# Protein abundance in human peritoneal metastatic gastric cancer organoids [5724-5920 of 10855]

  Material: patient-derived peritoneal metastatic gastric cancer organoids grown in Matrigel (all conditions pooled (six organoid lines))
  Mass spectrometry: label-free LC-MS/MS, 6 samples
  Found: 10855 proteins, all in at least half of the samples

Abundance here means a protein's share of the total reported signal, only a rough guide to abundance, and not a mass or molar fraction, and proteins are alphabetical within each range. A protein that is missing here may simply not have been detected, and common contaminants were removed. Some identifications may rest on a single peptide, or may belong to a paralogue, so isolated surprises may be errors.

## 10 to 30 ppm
gene	protein
ABCB1	ATP-dependent translocase ABCB1
AFM	Afamin
AIG1	Androgen-induced gene 1 protein
AKT2	RAC-beta serine/threonine-protein kinase
ARAP2	Arf-GAP with Rho-GAP domain, ANK repeat and PH domain-containing protein 2
ARHGAP26	Rho GTPase-activating protein 26
ARID3B	AT-rich interactive domain-containing protein 3B
ATF7	Cyclic AMP-dependent transcription factor ATF-7
B4GALT4	Beta-1,4-galactosyltransferase 4
BECN1	Beclin-1
BLOC1S3	Biogenesis of lysosome-related organelles complex 1 subunit 3
BOLA1	BolA-like protein 1
BRD8	Bromodomain-containing protein 8
C1orf198	Uncharacterized protein C1orf198
CACTIN	Splicing factor Cactin
CAMLG	Guided entry of tail-anchored proteins factor CAMLG
CAPN7	Calpain-7
CCDC17	Coiled-coil domain-containing protein 17
CCDC59	Thyroid transcription factor 1-associated protein 26
CCDC97	Coiled-coil domain-containing protein 97
CCPG1	Cell cycle progression protein 1
CDS1	Phosphatidate cytidylyltransferase 1
CEP192	Centrosomal protein of 192 kDa
CEP43	Centrosomal protein 43
CHIA	Acidic mammalian chitinase
CHPT1	Cholinephosphotransferase 1
CMIP	C-Maf-inducing protein
COA1	Cytochrome c oxidase assembly factor 1 homolog
COBL	Protein cordon-bleu
COMMD10	COMM domain-containing protein 10
COMMD4	COMM domain-containing protein 4
CP	Ceruloplasmin
CPTP	Ceramide-1-phosphate transfer protein
CRELD1	Protein disulfide isomerase CRELD1
CRLS1	Cardiolipin synthase (CMP-forming)
CSNK1E	Casein kinase I isoform epsilon
CSNK1G1	Casein kinase I isoform gamma-1
CTDNEP1	CTD nuclear envelope phosphatase 1
CYP3A4	Cytochrome P450 3A4
DENND6A	Protein DENND6A
DGKB	Diacylglycerol kinase beta
DGKH	Diacylglycerol kinase eta
DLG5	Disks large homolog 5
DMXL2	DmX-like protein 2
EFCAB5	EF-hand calcium-binding domain-containing protein 5
EFR3A	Protein EFR3 homolog A
EXT2	Exostosin-2
EXTL3	Exostosin-like 3
FAM169A	Soluble lamin-associated protein of 75 kDa
FAM83E	Protein FAM83E
FANCI	Fanconi anemia group I protein
FARP1	FERM, ARHGEF and pleckstrin domain-containing protein 1
FBXL20	F-box/LRR-repeat protein 20
FBXO10	F-box only protein 10
FDX2	Ferredoxin-2, mitochondrial
FGFBP1	Fibroblast growth factor-binding protein 1
FHIP2A	FHF complex subunit HOOK interacting protein 2A
FLNC	Filamin-C
FMOD	Fibromodulin
FST	Follistatin
GALT	Galactose-1-phosphate uridylyltransferase
GEN1	Flap endonuclease GEN homolog 1
GINS3	DNA replication complex GINS protein PSF3
GLIPR2	Golgi-associated plant pathogenesis-related protein 1
GNPTG	N-acetylglucosamine-1-phosphotransferase subunit gamma
GPR39	G-protein coupled receptor 39
GRHL2	Grainyhead-like protein 2 homolog
HABP4	Intracellular hyaluronan-binding protein 4
HAUS8	HAUS augmin-like complex subunit 8
HDAC7	Histone deacetylase 7
HSCB	Iron-sulfur cluster co-chaperone protein HscB
IFI44	Interferon-induced protein 44
IFT56	Intraflagellar transport protein 56
IL1RAP	Interleukin-1 receptor accessory protein
INTS12	Integrator complex subunit 12
KAT2A	Histone acetyltransferase KAT2A
KAT8	Histone acetyltransferase KAT8
KCTD21	BTB/POZ domain-containing protein KCTD21
KIF26A	Kinesin-like protein KIF26A
KLF16	Krueppel-like factor 16
LDB1	LIM domain-binding protein 1
LPIN2	Phosphatidate phosphatase LPIN2
LRRC8E	Volume-regulated anion channel subunit LRRC8E
MAF	Transcription factor Maf
MANSC1	MANSC domain-containing protein 1
MARK3	MAP/microtubule affinity-regulating kinase 3
MED4	Mediator of RNA polymerase II transcription subunit 4
MICALL1	MICAL-like protein 1
MID1	E3 ubiquitin-protein ligase Midline-1
MON1B	Vacuolar fusion protein MON1 homolog B
MT-ND5	NADH-ubiquinone oxidoreductase chain 5
MTMR10	Myotubularin-related protein 10
MTX3	Metaxin-3
MUC6	Mucin-6
NAB2	NGFI-A-binding protein 2
NADK	NAD kinase
NDUFAB1	Acyl carrier protein, mitochondrial
NECTIN1	Nectin-1
NECTIN4	Nectin-4
NEDD4	E3 ubiquitin-protein ligase NEDD4
NEPRO	Nucleolus and neural progenitor protein
NEXN	Nexilin
NF1	Neurofibromin
NF2	Merlin
NKAP	NF-kappa-B-activating protein
NME7	Nucleoside diphosphate kinase homolog 7
NOL12	Nucleolar protein 12
NPAS2	Neuronal PAS domain-containing protein 2
NR2F6	Nuclear receptor subfamily 2 group F member 6
NSRP1	Nuclear speckle splicing regulatory protein 1
NUDT15	Nucleotide triphosphate diphosphatase NUDT15
NUF2	Kinetochore protein Nuf2
NVL	Nuclear valosin-containing protein-like
ORC1	Origin recognition complex subunit 1
PCDHA7	Protocadherin alpha-7
PEX6	Peroxisomal ATPase PEX6
PFKFB3	6-phosphofructo-2-kinase/fructose-2,6-bisphosphatase 3
PGS1	CDP-diacylglycerol--glycerol-3-phosphate 3-phosphatidyltransferase, mitochondrial
PHKG2	Phosphorylase b kinase gamma catalytic chain, liver/testis isoform
PHRF1	PHD and RING finger domain-containing protein 1
PI4K2B	Phosphatidylinositol 4-kinase type 2-beta
PITPNM1	Membrane-associated phosphatidylinositol transfer protein 1
PKHD1L1	Fibrocystin-L
PLCZ1	1-phosphatidylinositol 4,5-bisphosphate phosphodiesterase zeta-1
PLXNA1	Plexin-A1
PMF1	Polyamine-modulated factor 1
POLK	DNA polymerase kappa
PSD	PH and SEC7 domain-containing protein 1
RAB5IF	GEL complex subunit OPTI
RASA2	Ras GTPase-activating protein 2
RASSF7	Ras association domain-containing protein 7
RBM15B	Putative RNA-binding protein 15B
RBM6	RNA-binding protein 6
RBMX2	RNA-binding motif protein, X-linked 2
RETREG2	Reticulophagy regulator 2
RGS10	Regulator of G-protein signaling 10
RNASEH1	Ribonuclease H1
RNF13	E3 ubiquitin-protein ligase RNF13
RPS6KA6	Ribosomal protein S6 kinase alpha-6
RPS6KB1	Ribosomal protein S6 kinase beta-1
RSBN1	Lysine-specific demethylase 9
SCPEP1	Retinoid-inducible serine carboxypeptidase
SDHAF3	Succinate dehydrogenase assembly factor 3, mitochondrial
SGSM3	Small G protein signaling modulator 3
SH3D19	SH3 domain-containing protein 19
SIDT2	SID1 transmembrane family member 2
SIRT2	NAD-dependent protein deacetylase sirtuin-2
SLC20A1	Sodium-dependent phosphate transporter 1
SLC66A3	Solute carrier family 66 member 3
SLC9A8	Sodium/hydrogen exchanger 8
SLU7	Pre-mRNA-splicing factor SLU7
SMIM12	Small integral membrane protein 12
SNTB1	Beta-1-syntrophin
SPATS2	Spermatogenesis-associated serine-rich protein 2
SREBF1	Sterol regulatory element-binding protein 1
SSBP3	Single-stranded DNA-binding protein 3
STN1	CST complex subunit STN1
TAOK2	Serine/threonine-protein kinase TAO2
TARBP2	RISC-loading complex subunit TARBP2
TASP1	Threonine aspartase 1
TCEAL4	Transcription elongation factor A protein-like 4
TEAD3	Transcriptional enhancer factor TEF-5
TGS1	Trimethylguanosine synthase
THAP11	THAP domain-containing protein 11
THG1L	Probable tRNA(His) guanylyltransferase
TIMM8A	Mitochondrial import inner membrane translocase subunit Tim8 A
TMEM161A	Transmembrane protein 161A
TRAPPC9	Trafficking protein particle complex subunit 9
TRIM2	Tripartite motif-containing protein 2
TRIO	Triple functional domain protein
TRIT1	tRNA dimethylallyltransferase
TRUB2	Pseudouridylate synthase TRUB2, mitochondrial
TSEN34	tRNA-splicing endonuclease subunit Sen34
TUBAL3	Tubulin alpha chain-like 3
TUBB8	Tubulin beta-8 chain
TUSC2	Tumor suppressor candidate 2
UAP1L1	UDP-N-acetylhexosamine pyrophosphorylase-like protein 1
UBR2	E3 ubiquitin-protein ligase UBR2
USP18	Ubl carboxyl-terminal hydrolase 18
UST	Uronyl 2-sulfotransferase
VLDLR	Very low-density lipoprotein receptor
VNN1	Pantetheinase
VPS50	Syndetin
VRK2	Serine/threonine-protein kinase VRK2
VTI1A	Vesicle transport through interaction with t-SNAREs homolog 1A
XXYLT1	Xyloside xylosyltransferase 1
XYLB	Xylulose kinase
YJU2	Splicing factor YJU2
ZBTB8OS	Protein archease
ZFAND2B	AN1-type zinc finger protein 2B
ZFYVE16	Zinc finger FYVE domain-containing protein 16
ZMYM2	Zinc finger MYM-type protein 2
ZNF100	Zinc finger protein 100
ZNF469	Zinc finger protein 469
ZNF703	Zinc finger protein 703
ZNFX1	NFX1-type zinc finger-containing protein 1
ZNRF3	E3 ubiquitin-protein ligase ZNRF3